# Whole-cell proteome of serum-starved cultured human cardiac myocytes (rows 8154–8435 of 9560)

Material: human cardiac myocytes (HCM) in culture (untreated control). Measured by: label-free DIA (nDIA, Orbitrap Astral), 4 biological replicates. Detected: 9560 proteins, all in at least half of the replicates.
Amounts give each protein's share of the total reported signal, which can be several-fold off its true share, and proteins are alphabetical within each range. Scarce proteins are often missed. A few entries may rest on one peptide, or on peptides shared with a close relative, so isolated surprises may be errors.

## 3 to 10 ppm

- ACVR2A
- ADAMTSL4
- ANKRD39
- ARVCF
- ASB8
- ATG14
- B9D2
- BLTP1
- BMX
- C1QTNF3
- CADPS2
- CCDC174
- CCDC9B
- CCND2
- CDK5RAP2
- COX18
- COX8A
- CPNE7
- DHRS2
- DNAH10
- FNIP1
- FOXP4
- FRA10AC1
- HACE1
- ICOSLG
- IDNK
- IFT46
- KALRN
- KDR
- KIFC3
- KLHL12
- LRP1B
- LYSMD1
- MEF2A
- MEGF9
- METTL2A
- MID1IP1
- MIS18A
- MVB12B
- NAV3
- NLRP1
- NOVA1
- NUDT8
- PAN3
- PAPOLG
- PELI2
- PLCD4
- POM121
- PRG4
- PROSER1
- PSG5
- QSER1
- RAI2
- RASSF2
- RBM41
- RNF141
- SERAC1
- SFXN5
- SGMS2
- SIK1B
- SLC19A1
- SLC46A1
- SPATA33
- ST3GAL6
- SULT1C4
- SYTL2
- TADA2B
- TCAF2
- TMOD1
- TNK2
- TPGS1
- TPRN
- TRO
- UNC5B
- USP30
- USP38
- XPA
- XPR1
- ZBTB38
- ZNF316

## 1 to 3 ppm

- ABCC10
- ABHD2
- ABITRAM
- AFMID
- ANGPTL4
- APBA2
- ARHGEF3
- ARRDC3
- ARSL
- ATG4A
- AZI2
- BCL2L12
- BDH1
- BNC2
- BTBD1
- C10orf90
- C5orf24
- C9orf40
- CACTIN
- CD274
- CDK2AP1
- CECR2
- CENPA
- CEP104
- CEP152
- CEP76
- CERK
- CFLAR
- CHD6
- CHEK2
- CHST10
- CHST12
- CHST7
- CINP
- CLCN4
- CLK3
- COL5A3
- CRACD
- CRPPA
- CYB5D2
- CYP27A1
- CYP2S1
- DES
- DGKE
- DHRS13
- DIRAS1
- DIS3L
- DLG4
- DNAJB5
- DUSP6
- DYNC2I1
- EDNRA
- EFCAB7
- EFHD1
- EGFL7
- EGR2
- ENTR1
- EPC1
- ERRFI1
- EZH1
- FAAP100
- FAM200C
- FBXO17
- FBXO46
- FES
- FEZ1
- FIZ1
- FLG2
- FOXC1
- FOXRED2
- FURIN
- GALNT11
- GORAB
- GPATCH2
- GYPC
- HAS3
- HAUS7
- HDAC10
- HIGD2A
- HMGXB4
- HVCN1
- IFITM10
- INO80E
- IPP
- IQCC
- IRAK3
- JADE1
- JMJD4
- KANSL3
- KIF3C
- KLF10
- LATS2
- LENG1
- LGR4
- LMTK2
- LRIG2
- LTBR
- LY6E
- MARCHF3
- MBTPS2
- MEOX2
- METRN
- MFSD11
- MIGA2
- MLH3
- MMRN1
- MTNAP1
- NAALADL1
- NFKBID
- NGRN
- NICOL1
- NIN
- NPTX1
- NR1H2
- NR3C2
- NRG1
- NUPR1
- OBI1
- ORMDL3
- PAQR7
- PATZ1
- PCMTD2
- PCOLCE2
- PET117
- PEX11G
- PEX26
- PIGW
- PIK3C2B
- PIK3IP1
- POC5
- PPDPF
- PPP1R16A
- PRKRIP1
- PRMT2
- R3HDM2
- R3HDM4
- RBL2
- RGS3
- RHPN2
- RILPL2
- RMI1
- RNF13
- RNF135
- RNF139
- RNF146
- SAMD8
- SECISBP2
- SENP6
- SHC3
- SLC10A3
- SLC15A3
- SLC29A3
- SLC30A4
- SLF2
- SMIM1
- SMIM10L1
- SOS2
- SPATA2L
- SPDL1
- SPRY2
- ST3GAL5
- ST6GALNAC4
- STARD3
- STC2
- STMN3
- SUGCT
- SULT1C2
- TAF1C
- TBC1D16
- TCEAL9
- TCTN2
- TGFBR1
- THEMIS2
- THNSL2
- TMCC1
- TMEM131L
- TMEM161B
- TMEM187
- TMEM200A
- TMEM200B
- TMEM208
- TMEM219
- TMEM39A
- TNXB
- TRAF7
- TRPC4
- TSPAN31
- TUBA8
- TWNK
- UNC119
- VPS9D1
- VWA1
- ZBTB1
- ZBTB20
- ZBTB33
- ZHX1
- ZNF362
- ZNF644
- ZNF655
- ZNF703
- ZNF791
- ZZZ3